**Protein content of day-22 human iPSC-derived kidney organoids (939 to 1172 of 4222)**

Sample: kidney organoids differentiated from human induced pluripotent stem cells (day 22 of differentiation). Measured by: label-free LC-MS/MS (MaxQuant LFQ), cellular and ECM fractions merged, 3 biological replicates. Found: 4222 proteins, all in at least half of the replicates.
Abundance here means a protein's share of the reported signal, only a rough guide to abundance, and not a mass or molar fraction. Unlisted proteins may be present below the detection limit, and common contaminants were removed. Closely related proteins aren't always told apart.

| symbol | accession | protein | share (ppm) |
| --- | --- | --- | --- |
| FBLN1 | P23142 | Fibulin-1 | 130 |
| PCK2 | Q16822 | Phosphoenolpyruvate carboxykinase [GTP], mitochondrial | 130 |
| STAT1 | P42224 | Signal transducer and activator of transcription 1-alpha/beta | 130 |
| SPCS2 | Q15005 | Signal peptidase complex subunit 2 | 130 |
| ATP5PD | O75947 | ATP synthase peripheral stalk subunit d, mitochondrial | 130 |
| LRRC47 | Q8N1G4 | Leucine-rich repeat-containing protein 47 | 130 |
| SMARCA1 | P28370 | SWI/SNF-related matrix-associated actin-dependent regulator of chromatin subfamily A member 1 | 130 |
| TM9SF2 | Q99805 | Transmembrane 9 superfamily member 2 | 130 |
| EIF3K | Q9UBQ5 | Eukaryotic translation initiation factor 3 subunit K | 130 |
| CD59 | P13987 | CD59 glycoprotein | 130 |
| ARHGAP1 | Q07960 | Rho GTPase-activating protein 1 | 120 |
| USP7 | Q93009 | Ubiquitin carboxyl-terminal hydrolase 7 | 120 |
| ATP2B4 | P23634 | Plasma membrane calcium-transporting ATPase 4 | 120 |
| CDH2 | P19022 | Cadherin-2 | 120 |
| DAZAP1 | Q96EP5 | DAZ-associated protein 1 | 120 |
| S100A11 | P31949 | Protein S100-A11 | 120 |
| CSE1L | P55060 | Exportin-2 | 120 |
| RAP2C | Q9Y3L5 | Ras-related protein Rap-2c | 120 |
| SKP1 | P63208 | S-phase kinase-associated protein 1 | 120 |
| PAFAH1B1 | P43034 | Platelet-activating factor acetylhydrolase IB subunit beta | 120 |
| STMN1 | P16949 | Stathmin | 120 |
| PSMC5 | P62195 | 26S proteasome regulatory subunit 8 | 120 |
| RPL29 | P47914 | Large ribosomal subunit protein eL29 | 120 |
| MPDU1 | O75352 | Mannose-P-dolichol utilization defect 1 protein | 120 |
| FARSB | Q9NSD9 | Phenylalanine--tRNA ligase beta subunit | 120 |
| VARS1 | P26640 | Valine--tRNA ligase | 120 |
| DDB1 | Q16531 | DNA damage-binding protein 1 | 120 |
| CACYBP | Q9HB71 | Calcyclin-binding protein | 120 |
| IQGAP2 | Q13576 | Ras GTPase-activating-like protein IQGAP2 | 120 |
| ATP5MF | P56134 | ATP synthase F(0) complex subunit f, mitochondrial | 120 |
| SYNE2 | Q8WXH0 | Nesprin-2 | 120 |
| ACADM | P11310 | Medium-chain specific acyl-CoA dehydrogenase, mitochondrial | 120 |
| YTHDC1 | Q96MU7 | YTH domain-containing protein 1 | 120 |
| DNAJC8 | O75937 | DnaJ homolog subfamily C member 8 | 120 |
| GPD1 | P21695 | Glycerol-3-phosphate dehydrogenase [NAD(+)], cytoplasmic | 120 |
| CSRP1 | P21291 | Cysteine and glycine-rich protein 1 | 120 |
| CKB | P12277 | Creatine kinase B-type | 120 |
| TMT1A | Q9H8H3 | Thiol S-methyltransferase TMT1A | 120 |
| PARD3B | Q8TEW8 | Partitioning defective 3 homolog B | 120 |
| UBE2D3/UBE2D2 | P61077 | Ubiquitin-conjugating enzyme E2 D3 | 120 |
| TRAP1 | Q12931 | Heat shock protein 75 kDa, mitochondrial | 120 |
| RALB | P11234 | Ras-related protein Ral-B | 120 |
| ARPC1A | E9PF58 | Actin related protein 2/3 complex subunit 1A | 120 |
| TBC1D13 | Q9NVG8 | TBC1 domain family member 13 | 120 |
| NUDT5 | Q9UKK9 | ADP-sugar pyrophosphatase | 120 |
| VAPB | O95292 | Vesicle-associated membrane protein-associated protein B/C | 120 |
| NPC2 | P61916 | NPC intracellular cholesterol transporter 2 | 120 |
| DCTN1 | Q14203 | Dynactin subunit 1 | 120 |
| TM7SF2 | O76062 | Delta(14)-sterol reductase TM7SF2 | 120 |
| AP1B1 | Q10567 | AP-1 complex subunit beta-1 | 120 |
| ZNF638 | Q14966 | Zinc finger protein 638 | 120 |
| NIPSNAP3A | Q9UFN0 | Protein NipSnap homolog 3A | 120 |
| DUT | P33316 | Deoxyuridine 5'-triphosphate nucleotidohydrolase, mitochondrial | 120 |
| CTBP2 | P56545 | C-terminal-binding protein 2 | 120 |
| ACO1 | P21399 | Cytoplasmic aconitate hydratase | 120 |
| SNX2 | O60749 | Sorting nexin-2 | 120 |
| SLC3A2 | P08195 | Amino acid transporter heavy chain SLC3A2 | 120 |
| TOR1AIP1 | Q5JTV8 | Torsin-1A-interacting protein 1 | 120 |
| SCAMP1 | O15126 | Secretory carrier-associated membrane protein 1 | 120 |
| NCLN | Q969V3 | BOS complex subunit NCLN | 120 |
| LUC7L2 | Q9Y383 | Putative RNA-binding protein Luc7-like 2 | 120 |
| CUL7 | Q14999 | Cullin-7 | 120 |
| CCDC47 | Q96A33 | PAT complex subunit CCDC47 | 120 |
| SEC11A | P67812 | Signal peptidase complex catalytic subunit SEC11A | 120 |
| ATP2B1 | P20020 | Plasma membrane calcium-transporting ATPase 1 | 120 |
| USP5 | P45974 | Ubiquitin carboxyl-terminal hydrolase 5 | 120 |
| BRIX1 | Q8TDN6 | Ribosome biogenesis protein BRX1 homolog | 120 |
| NCAM1 | P13591 | Neural cell adhesion molecule 1 | 120 |
| GTF3C3 | Q9Y5Q9 | General transcription factor 3C polypeptide 3 | 120 |
| RBM4 | Q9BWF3 | RNA-binding protein 4 | 120 |
| ARPC5 | O15511 | Actin-related protein 2/3 complex subunit 5 | 120 |
| GSR | P00390 | Glutathione reductase, mitochondrial | 120 |
| DLD | P09622 | Dihydrolipoyl dehydrogenase, mitochondrial | 120 |
| CD2AP | Q9Y5K6 | CD2-associated protein | 120 |
| PAFAH1B2 | P68402 | Platelet-activating factor acetylhydrolase IB subunit alpha2 | 120 |
| PLS3 | P13797 | Plastin-3 | 120 |
| GAR1 | Q9NY12 | H/ACA ribonucleoprotein complex subunit 1 | 120 |
| TFAM | Q00059 | Transcription factor A, mitochondrial | 120 |
| EIF2S3/EIF2S3B | P41091 | Eukaryotic translation initiation factor 2 subunit 3 | 120 |
| NCOA5 | Q9HCD5 | Nuclear receptor coactivator 5 | 120 |
| P4HA1 | P13674 | Prolyl 4-hydroxylase subunit alpha-1 | 110 |
| MTDH | Q86UE4 | Protein LYRIC | 110 |
| SLC25A24 | Q6NUK1 | Mitochondrial adenyl nucleotide antiporter SLC25A24 | 110 |
| DAD1 | P61803 | Dolichyl-diphosphooligosaccharide--protein glycosyltransferase subunit DAD1 | 110 |
| DYNC1I2 | Q13409 | Cytoplasmic dynein 1 intermediate chain 2 | 110 |
| TGFBI | Q15582 | Transforming growth factor-beta-induced protein ig-h3 | 110 |
| TM9SF3 | Q9HD45 | Transmembrane 9 superfamily member 3 | 110 |
| SSR1 | P43307 | Translocon-associated protein subunit alpha | 110 |
| PRCP | P42785 | Lysosomal Pro-X carboxypeptidase | 110 |
| ASAH1 | Q13510 | Acid ceramidase | 110 |
| PSMD5 | Q16401 | 26S proteasome non-ATPase regulatory subunit 5 | 110 |
| COL2A1 | P02458 | Collagen alpha-1(II) chain | 110 |
| GPHN | Q9NQX3 | Gephyrin | 110 |
| ARL3 | P36405 | ADP-ribosylation factor-like protein 3 | 110 |
| EML4 | Q9HC35 | Echinoderm microtubule-associated protein-like 4 | 110 |
| SERPINB9 | P50453 | Serpin B9 | 110 |
| RAB10 | P61026 | Ras-related protein Rab-10 | 110 |
| CDIPT | O14735 | CDP-diacylglycerol--inositol 3-phosphatidyltransferase | 110 |
| HMGN1 | P05114 | Non-histone chromosomal protein HMG-14 | 110 |
| PYGB | P11216 | Glycogen phosphorylase, brain form | 110 |
| CPNE3 | O75131 | Copine-3 | 110 |
| CAPRIN1 | Q14444 | Caprin-1 | 110 |
| FAHD1 | Q6P587 | Oxaloacetate tautomerase FAHD1, mitochondrial | 110 |
| FERMT2 | Q96AC1 | Fermitin family homolog 2 | 110 |
| CLEC18A | A5D8T8 | C-type lectin domain family 18 member A | 110 |
| IPO5 | O00410 | Importin-5 | 110 |
| WARS1 | P23381 | Tryptophan--tRNA ligase, cytoplasmic | 110 |
| FEN1 | P39748 | Flap endonuclease 1 | 110 |
| EIF4G1 | Q04637 | Eukaryotic translation initiation factor 4 gamma 1 | 110 |
| SMARCE1 | Q969G3 | SWI/SNF-related matrix-associated actin-dependent regulator of chromatin subfamily E member 1 | 110 |
| GLS | O94925 | Glutaminase kidney isoform, mitochondrial | 110 |
| TPR | P12270 | Nucleoprotein TPR | 110 |
| ATP1B1 | P05026 | Sodium/potassium-transporting ATPase subunit beta-1 | 110 |
| POLDIP3 | Q9BY77 | Polymerase delta-interacting protein 3 | 110 |
| TMED5 | Q9Y3A6 | Transmembrane emp24 domain-containing protein 5 | 110 |
| MYO1B | O43795 | Unconventional myosin-Ib | 110 |
| PTRHD1 | Q6GMV3 | Putative peptidyl-tRNA hydrolase PTRHD1 | 110 |
| COPS7B | Q9H9Q2 | COP9 signalosome complex subunit 7b | 110 |
| PHF5A | Q7RTV0 | PHD finger-like domain-containing protein 5A | 110 |
| RPS29 | P62273 | Small ribosomal subunit protein uS14 | 110 |
| CDC37 | Q16543 | Hsp90 co-chaperone Cdc37 | 110 |
| RPL36AL | Q969Q0 | Ribosomal protein eL42-like | 110 |
| NDUFS2 | O75306 | NADH dehydrogenase [ubiquinone] iron-sulfur protein 2, mitochondrial | 110 |
| ABHD14B | Q96IU4 | Putative protein-lysine deacylase ABHD14B | 110 |
| AHCYL1 | O43865 | S-adenosylhomocysteine hydrolase-like protein 1 | 110 |
| KARS1 | Q15046 | Lysine--tRNA ligase | 110 |
| TPD52L2 | O43399 | Tumor protein D54 | 110 |
| ATP5MJ | P56378 | ATP synthase F(0) complex subunit j, mitochondrial | 110 |
| HMGCL | P35914 | Hydroxymethylglutaryl-CoA lyase, mitochondrial | 110 |
| EPS8L2 | Q9H6S3 | Epidermal growth factor receptor kinase substrate 8-like protein 2 | 110 |
| AKR7A2 | O43488 | Aflatoxin B1 aldehyde reductase member 2 | 110 |
| OXSR1 | O95747 | Serine/threonine-protein kinase OSR1 | 110 |
| SUMO1/SUMO1P1 | P63165 | Small ubiquitin-related modifier 1 | 110 |
| VPS29 | Q9UBQ0 | Vacuolar protein sorting-associated protein 29 | 110 |
| LANCL1 | O43813 | Glutathione S-transferase LANCL1 | 110 |
| MDC1 | Q14676 | Mediator of DNA damage checkpoint protein 1 | 110 |
| MFAP1 | P55081 | Microfibrillar-associated protein 1 | 110 |
| PSMC1 | P62191 | 26S proteasome regulatory subunit 4 | 110 |
| LMAN2 | Q12907 | Vesicular integral-membrane protein VIP36 | 110 |
| SMAD2 | Q15796 | Mothers against decapentaplegic homolog 2 | 110 |
| RIDA | P52758 | 2-iminobutanoate/2-iminopropanoate deaminase | 110 |
| PRPS1 | P60891 | Ribose-phosphate pyrophosphokinase 1 | 110 |
| PPT1 | P50897 | Palmitoyl-protein thioesterase 1 | 110 |
| NSFL1C | Q9UNZ2 | NSFL1 cofactor p47 | 110 |
| EIF3L | Q9Y262 | Eukaryotic translation initiation factor 3 subunit L | 110 |
| PSMD7 | P51665 | 26S proteasome non-ATPase regulatory subunit 7 | 110 |
| POR | P16435 | NADPH--cytochrome P450 reductase | 110 |
| MCM4 | P33991 | DNA replication licensing factor MCM4 | 110 |
| ALDOC | P09972 | Fructose-bisphosphate aldolase C | 110 |
| ESYT1 | Q9BSJ8 | Extended synaptotagmin-1 | 110 |
| VPS26A | O75436 | Vacuolar protein sorting-associated protein 26A | 110 |
| AIMP1 | Q12904 | Aminoacyl tRNA synthase complex-interacting multifunctional protein 1 | 110 |
| FASN | P49327 | Fatty acid synthase | 110 |
| PNP | P00491 | Purine nucleoside phosphorylase | 110 |
| U2AF1 | Q01081 | Splicing factor U2AF 35 kDa subunit | 110 |
| CHD4 | A0A2R8Y5J0 | Chromodomain-helicase-DNA-binding protein 4 | 110 |
| PSMD3 | O43242 | 26S proteasome non-ATPase regulatory subunit 3 | 110 |
| ERGIC1 | Q969X5 | Endoplasmic reticulum-Golgi intermediate compartment protein 1 | 110 |
| CASK | O14936 | Peripheral plasma membrane protein CASK | 110 |
| NCSTN | Q92542 | Nicastrin | 110 |
| MANF | P55145 | Mesencephalic astrocyte-derived neurotrophic factor | 110 |
| CPPED1 | Q9BRF8 | Serine/threonine-protein phosphatase CPPED1 | 100 |
| ILVBL | A1L0T0 | 2-hydroxyacyl-CoA lyase 2 | 100 |
| NMT1 | P30419 | Glycylpeptide N-tetradecanoyltransferase 1 | 100 |
| NDUFA8 | P51970 | NADH dehydrogenase [ubiquinone] 1 alpha subcomplex subunit 8 | 100 |
| FN1 | P02751 | Fibronectin | 100 |
| NAPA | P54920 | Alpha-soluble NSF attachment protein | 100 |
| ARMT1 | Q9H993 | Damage-control phosphatase ARMT1 | 100 |
| OGDH | Q02218 | 2-oxoglutarate dehydrogenase complex component E1 | 100 |
| TAGLN | Q01995 | Transgelin | 100 |
| AK3 | Q9UIJ7 | GTP:AMP phosphotransferase AK3, mitochondrial | 100 |
| LETM1 | O95202 | Mitochondrial proton/calcium exchanger protein | 100 |
| ITGB3 | P05106 | Integrin beta-3 | 100 |
| GORASP2 | Q9H8Y8 | Golgi reassembly-stacking protein 2 | 100 |
| EIF1AX | P47813 | Eukaryotic translation initiation factor 1A, X-chromosomal | 100 |
| RPA3 | P35244 | Replication protein A 14 kDa subunit | 100 |
| B7Z4C7 | B7Z4C7 | cDNA FLJ57321, moderately similar to Moesin | 100 |
| NUCB1 | Q02818 | Nucleobindin-1 | 100 |
| RAB1B | Q9H0U4 | Ras-related protein Rab-1B | 100 |
| ATP6V1B2 | P21281 | V-type proton ATPase subunit B, brain isoform | 100 |
| ACADSB | P45954 | Short/branched chain specific acyl-CoA dehydrogenase, mitochondrial | 100 |
| TARS1 | P26639 | Threonine--tRNA ligase 1, cytoplasmic | 100 |
| GAA | P10253 | Lysosomal alpha-glucosidase | 100 |
| GLB1 | P16278 | Beta-galactosidase | 100 |
| AP2A1 | O95782 | AP-2 complex subunit alpha-1 | 100 |
| EIF3E | P60228 | Eukaryotic translation initiation factor 3 subunit E | 100 |
| LAMTOR1 | Q6IAA8 | Ragulator complex protein LAMTOR1 | 100 |
| UFM1 | P61960 | Ubiquitin-fold modifier 1 | 100 |
| EPB41L2 | O43491 | Band 4.1-like protein 2 | 100 |
| FLOT1 | O75955 | Flotillin-1 | 100 |
| FBN1 | P35555 | Fibrillin-1 | 100 |
| AHCTF1 | Q8WYP5 | Protein ELYS | 100 |
| CRKL | P46109 | Crk-like protein | 100 |
| PARVA | Q9NVD7 | Alpha-parvin | 100 |
| RPS27L | Q71UM5 | Ribosomal protein eS27-like | 100 |
| NUP205 | Q92621 | Nuclear pore complex protein Nup205 | 100 |
| RAB8A | P61006 | Ras-related protein Rab-8A | 100 |
| CDC5L | Q99459 | Cell division cycle 5-like protein | 100 |
| SERPINB6 | P35237 | Serpin B6 | 100 |
| PHF6 | Q8IWS0 | PHD finger protein 6 | 100 |
| ACTR1B | P42025 | Beta-centractin | 100 |
| SQOR | Q9Y6N5 | Sulfide:quinone oxidoreductase, mitochondrial | 100 |
| GALM | Q96C23 | Galactose mutarotase | 100 |
| APEH | P13798 | Acylamino-acid-releasing enzyme | 100 |
| AP2M1 | Q96CW1 | AP-2 complex subunit mu | 99 |
| BTF3 | P20290 | Transcription factor BTF3 | 99 |
| HIBADH | P31937 | 3-hydroxyisobutyrate dehydrogenase, mitochondrial | 99 |
| RCC1 | P18754 | Regulator of chromosome condensation | 99 |
| TMED4 | Q7Z7H5 | Transmembrane emp24 domain-containing protein 4 | 99 |
| PSMD4 | P55036 | 26S proteasome non-ATPase regulatory subunit 4 | 99 |
| HSP90AB2P | Q58FF8 | Putative heat shock protein HSP 90-beta 2 | 99 |
| LSM2 | Q9Y333 | U6 snRNA-associated Sm-like protein LSm2 | 99 |
| MYEF2 | Q9P2K5 | Myelin expression factor 2 | 99 |
| EIF5 | P55010 | Eukaryotic translation initiation factor 5 | 99 |
| LGALS3BP | Q08380 | Galectin-3-binding protein | 99 |
| GCHFR | P30047 | GTP cyclohydrolase 1 feedback regulatory protein | 98 |
| PDAP1 | Q13442 | 28 kDa heat- and acid-stable phosphoprotein | 98 |
| PSME1 | Q06323 | Proteasome activator complex subunit 1 | 98 |
| TMX1 | Q9H3N1 | Thioredoxin-related transmembrane protein 1 | 98 |
| SH3BGRL3 | Q9H299 | SH3 domain-binding glutamic acid-rich-like protein 3 | 98 |
| SRRT | Q9BXP5 | Serrate RNA effector molecule homolog | 98 |
| TNPO1 | Q92973 | Transportin-1 | 98 |
| CTSZ | Q9UBR2 | Cathepsin Z | 98 |
| DKC1 | O60832 | H/ACA ribonucleoprotein complex subunit DKC1 | 98 |
| ITGAV | P06756 | Integrin alpha-V | 98 |
| SNW1 | Q13573 | SNW domain-containing protein 1 | 97 |
| CZIB | Q9NWV4 | CXXC motif containing zinc binding protein | 97 |
| RBMXL1 | Q96E39 | RNA binding motif protein, X-linked-like-1 | 97 |
| NSF | P46459 | Vesicle-fusing ATPase | 97 |
| EPHX2 | P34913 | Bifunctional epoxide hydrolase 2 | 97 |
| UBAP2L | Q14157 | Ubiquitin-associated protein 2-like | 97 |
| AP1M1 | Q9BXS5 | AP-1 complex subunit mu-1 | 97 |
| G6PD | P11413 | Glucose-6-phosphate 1-dehydrogenase | 97 |
| CCAR1 | Q8IX12 | Cell division cycle and apoptosis regulator protein 1 | 97 |